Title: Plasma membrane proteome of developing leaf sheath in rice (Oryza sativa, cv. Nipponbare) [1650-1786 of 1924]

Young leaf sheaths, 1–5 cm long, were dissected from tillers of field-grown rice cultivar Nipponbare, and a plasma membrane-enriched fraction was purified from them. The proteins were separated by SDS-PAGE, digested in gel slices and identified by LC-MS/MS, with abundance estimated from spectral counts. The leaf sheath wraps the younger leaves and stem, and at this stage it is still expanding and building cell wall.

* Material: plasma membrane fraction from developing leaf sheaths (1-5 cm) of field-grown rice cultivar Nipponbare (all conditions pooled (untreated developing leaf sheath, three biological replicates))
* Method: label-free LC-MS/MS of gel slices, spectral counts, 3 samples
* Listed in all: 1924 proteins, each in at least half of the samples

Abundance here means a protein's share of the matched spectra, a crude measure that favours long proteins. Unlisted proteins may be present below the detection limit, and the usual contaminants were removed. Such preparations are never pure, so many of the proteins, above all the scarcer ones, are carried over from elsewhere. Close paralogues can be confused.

{"Gene or accession": "Os06g0199800", "Protein": "G protein coupled receptor-related-like", "Abundance (ppm)": 62, "Found in": "3/3"}
{"Gene or accession": "A0A0E0H187", "Protein": "Transmembrane CLPTM1 family protein", "Abundance (ppm)": 62, "Found in": "3/3"}
{"Gene or accession": "OsI_15146", "Protein": "Very-long-chain (3R)-3-hydroxyacyl-CoA dehydratase", "Abundance (ppm)": 62, "Found in": "3/3"}
{"Gene or accession": "A0A0E0HX24", "Protein": "Sm domain-containing protein", "Abundance (ppm)": 62, "Found in": "3/3"}
{"Gene or accession": "OsI_11117", "Protein": "RanBD1 domain-containing protein", "Abundance (ppm)": 62, "Found in": "3/3"}
{"Gene or accession": "LOC_Os10g36480", "Protein": "Expressed protein", "Abundance (ppm)": 62, "Found in": "3/3"}
{"Gene or accession": "LOC_Os10g40780", "Protein": "Transcriptional regulator, putative, expressed", "Abundance (ppm)": 62, "Found in": "3/3"}
{"Gene or accession": "OsI_20054", "Protein": "Potassium channel", "Abundance (ppm)": 62, "Found in": "3/3"}
{"Gene or accession": "A0A0E0G8C5", "Protein": "Uncharacterized protein", "Abundance (ppm)": 62, "Found in": "3/3"}
{"Gene or accession": "A0A0E0J3C2", "Protein": "Actin-related protein 2/3 complex subunit 5", "Abundance (ppm)": 62, "Found in": "3/3"}
{"Gene or accession": "OsI_31789", "Protein": "Photosystem I reaction center subunit V, chloroplastic", "Abundance (ppm)": 62, "Found in": "3/3"}
{"Gene or accession": "CHLH", "Protein": "Magnesium-chelatase subunit ChlH, chloroplastic", "Abundance (ppm)": 62, "Found in": "3/3"}
{"Gene or accession": "Os05g0507000", "Protein": "Os05g0507000 protein", "Abundance (ppm)": 62, "Found in": "2/3"}
{"Gene or accession": "Os02g0717300", "Protein": "Os02g0717300 protein", "Abundance (ppm)": 62, "Found in": "2/3"}
{"Gene or accession": "A0A0E0FTQ9", "Protein": "Copper transport protein", "Abundance (ppm)": 62, "Found in": "2/3"}
{"Gene or accession": "OsI_11472", "Protein": "Potassium transporter", "Abundance (ppm)": 62, "Found in": "2/3"}
{"Gene or accession": "OsJ_18176", "Protein": "RanBD1 domain-containing protein", "Abundance (ppm)": 62, "Found in": "2/3"}
{"Gene or accession": "A0A0E0GV64", "Protein": "S-acyltransferase", "Abundance (ppm)": 62, "Found in": "3/3"}
{"Gene or accession": "Os09g0326900", "Protein": "Os09g0326900 protein", "Abundance (ppm)": 62, "Found in": "3/3"}
{"Gene or accession": "A0A0E0GIE5", "Protein": "Mitochondrial outer membrane protein porin 5", "Abundance (ppm)": 62, "Found in": "3/3"}
{"Gene or accession": "A0A0E0GI32", "Protein": "Uncharacterized protein", "Abundance (ppm)": 62, "Found in": "3/3"}
{"Gene or accession": "A0A0E0FV78", "Protein": "Exocyst subunit Exo70 family protein", "Abundance (ppm)": 62, "Found in": "3/3"}
{"Gene or accession": "Os07g0621300", "Protein": "Os07g0621300 protein", "Abundance (ppm)": 62, "Found in": "3/3"}
{"Gene or accession": "Os03g0610650", "Protein": "Serpin-ZXA", "Abundance (ppm)": 62, "Found in": "3/3"}
{"Gene or accession": "OsJ_20337", "Protein": "MFS domain-containing protein", "Abundance (ppm)": 62, "Found in": "3/3"}
{"Gene or accession": "A0A0E0HK58", "Protein": "Late embryogenesis abundant protein LEA-2 subgroup domain-containing protein", "Abundance (ppm)": 62, "Found in": "3/3"}
{"Gene or accession": "OsI_14508", "Protein": "Uncharacterized protein", "Abundance (ppm)": 62, "Found in": "3/3"}
{"Gene or accession": "A0A0E0I212", "Protein": "Nudix hydrolase domain-containing protein", "Abundance (ppm)": 62, "Found in": "3/3"}
{"Gene or accession": "Os05g0150800", "Protein": "Os05g0150800 protein", "Abundance (ppm)": 62, "Found in": "3/3"}
{"Gene or accession": "LOC_Os11g01200", "Protein": "Leucine-rich repeat family protein, putative, expressed", "Abundance (ppm)": 62, "Found in": "3/3"}
{"Gene or accession": "OsI_22415", "Protein": "Fungal lipase-like domain-containing protein", "Abundance (ppm)": 62, "Found in": "3/3"}
{"Gene or accession": "Os01g0731000", "Protein": "Os01g0731000 protein", "Abundance (ppm)": 62, "Found in": "3/3"}
{"Gene or accession": "Os01g0514700", "Protein": "CLV1 receptor kinase-like protein", "Abundance (ppm)": 62, "Found in": "3/3"}
{"Gene or accession": "A0A0E0G9B3", "Protein": "Actin-related protein 3", "Abundance (ppm)": 62, "Found in": "3/3"}
{"Gene or accession": "EIF6", "Protein": "Eukaryotic translation initiation factor 6", "Abundance (ppm)": 62, "Found in": "3/3"}
{"Gene or accession": "A0A0E0GE84", "Protein": "40S ribosomal protein S30", "Abundance (ppm)": 62, "Found in": "3/3"}
{"Gene or accession": "OsI_26622", "Protein": "TPT domain-containing protein", "Abundance (ppm)": 62, "Found in": "3/3"}
{"Gene or accession": "OSJNBb0006N15.12", "Protein": "OSJNBb0006N15.12 protein", "Abundance (ppm)": 62, "Found in": "3/3"}
{"Gene or accession": "OsJ_03201", "Protein": "Protein kinase domain-containing protein", "Abundance (ppm)": 62, "Found in": "3/3"}
{"Gene or accession": "COPT5.1", "Protein": "Copper transporter 5.1", "Abundance (ppm)": 62, "Found in": "3/3"}
{"Gene or accession": "LOC_Os10g35980", "Protein": "Os10g0503600 protein", "Abundance (ppm)": 62, "Found in": "3/3"}
{"Gene or accession": "Os06g0683000", "Protein": "Os06g0683000 protein", "Abundance (ppm)": 62, "Found in": "3/3"}
{"Gene or accession": "OJ1294_F06.12", "Protein": "Putative receptor-like protein kinase", "Abundance (ppm)": 62, "Found in": "3/3"}
{"Gene or accession": "OsI_22291", "Protein": "Rac-like GTP-binding protein 3", "Abundance (ppm)": 62, "Found in": "3/3"}
{"Gene or accession": "SYP121", "Protein": "Syntaxin-121", "Abundance (ppm)": 62, "Found in": "3/3"}
{"Gene or accession": "OsJ_17060", "Protein": "RRM domain-containing protein", "Abundance (ppm)": 62, "Found in": "3/3"}
{"Gene or accession": "OsJ_22633", "Protein": "MINDY_DUB domain-containing protein", "Abundance (ppm)": 62, "Found in": "3/3"}
{"Gene or accession": "LOC_Os03g20630", "Protein": "14 kDa zinc-binding protein, putative, expressed", "Abundance (ppm)": 62, "Found in": "3/3"}
{"Gene or accession": "OsI_33135", "Protein": "Myosin heavy chain", "Abundance (ppm)": 62, "Found in": "3/3"}
{"Gene or accession": "A0A0E0FUT7", "Protein": "GLUE N-terminal domain-containing protein", "Abundance (ppm)": 62, "Found in": "3/3"}
{"Gene or accession": "A0A0E0G7K2", "Protein": "Acetyl-coenzyme A synthetase", "Abundance (ppm)": 62, "Found in": "3/3"}
{"Gene or accession": "A0A0E0HS28", "Protein": "X8 domain-containing protein", "Abundance (ppm)": 62, "Found in": "3/3"}
{"Gene or accession": "LOC_Os10g34010", "Protein": "Os10g0481200 protein", "Abundance (ppm)": 62, "Found in": "3/3"}
{"Gene or accession": "OsI_26137", "Protein": "Protein kinase domain-containing protein", "Abundance (ppm)": 62, "Found in": "3/3"}
{"Gene or accession": "OsJ_33565", "Protein": "Uncharacterized protein", "Abundance (ppm)": 62, "Found in": "3/3"}
{"Gene or accession": "OSJNBb0060J21.19", "Protein": "Glucan endo-1,3-beta-glucosidase 5, putative, expressed", "Abundance (ppm)": 62, "Found in": "3/3"}
{"Gene or accession": "A0A0E0I0Z4", "Protein": "Nucleobase-ascorbate transporter 11", "Abundance (ppm)": 62, "Found in": "3/3"}
{"Gene or accession": "Os05g0121000", "Protein": "Os05g0121000 protein", "Abundance (ppm)": 61, "Found in": "2/3"}
{"Gene or accession": "LOC_Os11g24560", "Protein": "Protein transport protein SEC23", "Abundance (ppm)": 61, "Found in": "2/3"}
{"Gene or accession": "Os05g0437200", "Protein": "Os05g0437200 protein", "Abundance (ppm)": 61, "Found in": "2/3"}
{"Gene or accession": "OsI_25726", "Protein": "non-specific serine/threonine protein kinase", "Abundance (ppm)": 61, "Found in": "2/3"}
{"Gene or accession": "Os02g0820000", "Protein": "Serine/threonine-protein phosphatase", "Abundance (ppm)": 61, "Found in": "2/3"}
{"Gene or accession": "A0A0E0HXK4", "Protein": "c-Myc-binding protein", "Abundance (ppm)": 61, "Found in": "2/3"}
{"Gene or accession": "OsI_32571", "Protein": "Uncharacterized protein", "Abundance (ppm)": 61, "Found in": "2/3"}
{"Gene or accession": "A0A0E0J060", "Protein": "Protein kinase domain-containing protein", "Abundance (ppm)": 61, "Found in": "2/3"}
{"Gene or accession": "Os01g0936800", "Protein": "Os01g0936800 protein", "Abundance (ppm)": 61, "Found in": "2/3"}
{"Gene or accession": "OsI_19801", "Protein": "Uncharacterized protein", "Abundance (ppm)": 51, "Found in": "2/3"}
{"Gene or accession": "Os01g0195500", "Protein": "Translation machinery-associated protein 22", "Abundance (ppm)": 51, "Found in": "2/3"}
{"Gene or accession": "A0A0E0HEW4", "Protein": "DUF668 domain-containing protein", "Abundance (ppm)": 51, "Found in": "2/3"}
{"Gene or accession": "Os06g0508700", "Protein": "Os06g0508700 protein", "Abundance (ppm)": 51, "Found in": "2/3"}
{"Gene or accession": "Os02g0829800", "Protein": "Membrane-associated salt-inducible protein-like", "Abundance (ppm)": 51, "Found in": "2/3"}
{"Gene or accession": "OsI_03195", "Protein": "Uncharacterized protein", "Abundance (ppm)": 51, "Found in": "2/3"}
{"Gene or accession": "Os06g0160100", "Protein": "Os06g0160100 protein", "Abundance (ppm)": 51, "Found in": "2/3"}
{"Gene or accession": "P0560B08.109", "Protein": "Myosin heavy chain-like", "Abundance (ppm)": 50, "Found in": "2/3"}
{"Gene or accession": "49D11.12", "Protein": "Putative RING box protein 1", "Abundance (ppm)": 50, "Found in": "2/3"}
{"Gene or accession": "Os09g0463300", "Protein": "Os09g0463300 protein", "Abundance (ppm)": 50, "Found in": "2/3"}
{"Gene or accession": "OsI_33542", "Protein": "Phospholipid-transporting ATPase", "Abundance (ppm)": 50, "Found in": "2/3"}
{"Gene or accession": "A0A0E0FZP1", "Protein": "RING-type domain-containing protein", "Abundance (ppm)": 50, "Found in": "2/3"}
{"Gene or accession": "Os09g0503100", "Protein": "Os09g0503100 protein", "Abundance (ppm)": 50, "Found in": "2/3"}
{"Gene or accession": "A0A0E0J4C5", "Protein": "DUF4220 domain-containing protein", "Abundance (ppm)": 50, "Found in": "2/3"}
{"Gene or accession": "RUB1", "Protein": "Ubiquitin-NEDD8-like protein RUB1", "Abundance (ppm)": 50, "Found in": "2/3"}
{"Gene or accession": "A0A0E0FZ46", "Protein": "Gamma-secretase subunit PEN-2", "Abundance (ppm)": 50, "Found in": "2/3"}
{"Gene or accession": "A0A0E0G368", "Protein": "glucomannan 4-beta-mannosyltransferase", "Abundance (ppm)": 50, "Found in": "2/3"}
{"Gene or accession": "OsI_34382", "Protein": "phospholipase D", "Abundance (ppm)": 50, "Found in": "3/3"}
{"Gene or accession": "OsI_04478", "Protein": "PlsC domain-containing protein", "Abundance (ppm)": 50, "Found in": "3/3"}
{"Gene or accession": "LOC_Os10g08840", "Protein": "Esterase/lipase/thioesterase family protein, putative, expressed", "Abundance (ppm)": 50, "Found in": "3/3"}
{"Gene or accession": "OsI_20389", "Protein": "Uncharacterized protein", "Abundance (ppm)": 50, "Found in": "3/3"}
{"Gene or accession": "LOC_Os10g33680", "Protein": "EF hand family protein, expressed", "Abundance (ppm)": 50, "Found in": "3/3"}
{"Gene or accession": "Os02g0261000", "Protein": "Os02g0261000 protein", "Abundance (ppm)": 50, "Found in": "3/3"}
{"Gene or accession": "OsJ_11245", "Protein": "Uncharacterized protein", "Abundance (ppm)": 50, "Found in": "3/3"}
{"Gene or accession": "P0506F02.114", "Protein": "Os07g0627800 protein", "Abundance (ppm)": 50, "Found in": "3/3"}
{"Gene or accession": "BC1", "Protein": "BRITTLE CULM1", "Abundance (ppm)": 50, "Found in": "3/3"}
{"Gene or accession": "OsJ_28544", "Protein": "AvrRpt-cleavage domain-containing protein", "Abundance (ppm)": 50, "Found in": "3/3"}
{"Gene or accession": "Fer2", "Protein": "Ferritin", "Abundance (ppm)": 50, "Found in": "3/3"}
{"Gene or accession": "Os04g0649200", "Protein": "OSJNBa0010D21.14 protein", "Abundance (ppm)": 50, "Found in": "3/3"}
{"Gene or accession": "A0A0E0HN17", "Protein": "CS domain-containing protein", "Abundance (ppm)": 50, "Found in": "3/3"}
{"Gene or accession": "OsI_11978", "Protein": "EF1_GNE domain-containing protein", "Abundance (ppm)": 50, "Found in": "3/3"}
{"Gene or accession": "A0A0E0FYS0", "Protein": "Pyrroline-5-carboxylate reductase", "Abundance (ppm)": 50, "Found in": "3/3"}
{"Gene or accession": "B'zeta", "Protein": "Serine/threonine protein phosphatase 2A regulatory subunit", "Abundance (ppm)": 50, "Found in": "3/3"}
{"Gene or accession": "A0A0E0G9I3", "Protein": "ANK_REP_REGION domain-containing protein", "Abundance (ppm)": 50, "Found in": "3/3"}
{"Gene or accession": "A0A0E0GM05", "Protein": "Phospholipid-transporting ATPase", "Abundance (ppm)": 50, "Found in": "3/3"}
{"Gene or accession": "A0A0E0H645", "Protein": "MRP-like ABC transporter", "Abundance (ppm)": 50, "Found in": "3/3"}
{"Gene or accession": "OsJ_20140", "Protein": "BRISC and BRCA1-A complex member 1", "Abundance (ppm)": 50, "Found in": "3/3"}
{"Gene or accession": "OsJ_24107", "Protein": "Uncharacterized protein", "Abundance (ppm)": 50, "Found in": "3/3"}
{"Gene or accession": "LOC_Os03g03630", "Protein": "Expressed protein", "Abundance (ppm)": 50, "Found in": "3/3"}
{"Gene or accession": "A0A0E0HUY4", "Protein": "ABC1 atypical kinase-like domain-containing protein", "Abundance (ppm)": 50, "Found in": "3/3"}
{"Gene or accession": "LOC_Os10g34670", "Protein": "Os10g0488100 protein", "Abundance (ppm)": 50, "Found in": "2/3"}
{"Gene or accession": "A0A0E0FZW3", "Protein": "Acetyltransferase component of pyruvate dehydrogenase complex", "Abundance (ppm)": 50, "Found in": "2/3"}
{"Gene or accession": "Os02g0773200", "Protein": "Os02g0773200 protein", "Abundance (ppm)": 50, "Found in": "2/3"}
{"Gene or accession": "A0A0E0FEZ9", "Protein": "Uncharacterized protein", "Abundance (ppm)": 50, "Found in": "2/3"}
{"Gene or accession": "A0A0E0IKJ5", "Protein": "aldehyde oxygenase (deformylating)", "Abundance (ppm)": 50, "Found in": "2/3"}
{"Gene or accession": "A0A0E0GIR1", "Protein": "Protein kinase domain-containing protein", "Abundance (ppm)": 50, "Found in": "2/3"}
{"Gene or accession": "A0A0E0GSA0", "Protein": "Chloride channel protein", "Abundance (ppm)": 50, "Found in": "2/3"}
{"Gene or accession": "OsI_12145", "Protein": "Cystatin domain-containing protein", "Abundance (ppm)": 50, "Found in": "2/3"}
{"Gene or accession": "LOC_Os03g51930", "Protein": "Expressed protein", "Abundance (ppm)": 50, "Found in": "2/3"}
{"Gene or accession": "Os08g0137400", "Protein": "Os08g0137400 protein", "Abundance (ppm)": 50, "Found in": "2/3"}
{"Gene or accession": "Os07g0148900", "Protein": "Os07g0148900 protein", "Abundance (ppm)": 50, "Found in": "2/3"}
{"Gene or accession": "A0A0E0HUJ9", "Protein": "Protein kinase domain-containing protein", "Abundance (ppm)": 50, "Found in": "2/3"}
{"Gene or accession": "OsI_12555", "Protein": "Uncharacterized protein", "Abundance (ppm)": 50, "Found in": "2/3"}
{"Gene or accession": "OsI_24309", "Protein": "Peroxidase", "Abundance (ppm)": 50, "Found in": "2/3"}
{"Gene or accession": "OsI_27048", "Protein": "Xylulose kinase", "Abundance (ppm)": 50, "Found in": "2/3"}
{"Gene or accession": "OSJNBb0024A20.15", "Protein": "Small nuclear ribonucleoprotein G", "Abundance (ppm)": 50, "Found in": "2/3"}
{"Gene or accession": "OsJ_23725", "Protein": "Late embryogenesis abundant protein LEA-2 subgroup domain-containing protein", "Abundance (ppm)": 50, "Found in": "2/3"}
{"Gene or accession": "Os04g0685400", "Protein": "OSJNBa0088H09.16 protein", "Abundance (ppm)": 50, "Found in": "2/3"}
{"Gene or accession": "OSJNBb0043C10.11", "Protein": "40S ribosomal protein S17, putative, expressed", "Abundance (ppm)": 50, "Found in": "2/3"}
{"Gene or accession": "OSK4", "Protein": "Serine/threonine protein kinase OSK4", "Abundance (ppm)": 50, "Found in": "2/3"}
{"Gene or accession": "A0A0E0FMP9", "Protein": "FKS1_dom1 domain-containing protein", "Abundance (ppm)": 50, "Found in": "2/3"}
{"Gene or accession": "OJ1136_D12.115-1", "Protein": "Putative tyrosine-tRNA ligase", "Abundance (ppm)": 50, "Found in": "2/3"}
{"Gene or accession": "Os06g0714100", "Protein": "Complex 1 family protein-like", "Abundance (ppm)": 50, "Found in": "2/3"}
{"Gene or accession": "OsJ_24478", "Protein": "Uncharacterized protein", "Abundance (ppm)": 50, "Found in": "2/3"}
{"Gene or accession": "OsI_06124", "Protein": "S-acyltransferase", "Abundance (ppm)": 50, "Found in": "3/3"}
{"Gene or accession": "Os06g0196600", "Protein": "3-oxoacyl-[acyl-carrier-protein] synthase", "Abundance (ppm)": 50, "Found in": "3/3"}
{"Gene or accession": "OsJ_19165", "Protein": "Non-specific serine/threonine protein kinase", "Abundance (ppm)": 50, "Found in": "3/3"}
{"Gene or accession": "P0616D06.134", "Protein": "COP1-interacting protein 7 (CIP7)-like", "Abundance (ppm)": 50, "Found in": "3/3"}
{"Gene or accession": "RPL5A", "Protein": "Large ribosomal subunit protein uL18z", "Abundance (ppm)": 50, "Found in": "3/3"}
{"Gene or accession": "A0A0E0H5Z7", "Protein": "non-specific serine/threonine protein kinase", "Abundance (ppm)": 50, "Found in": "3/3"}
{"Gene or accession": "A0A0E0GYP5", "Protein": "Uncharacterized protein", "Abundance (ppm)": 50, "Found in": "3/3"}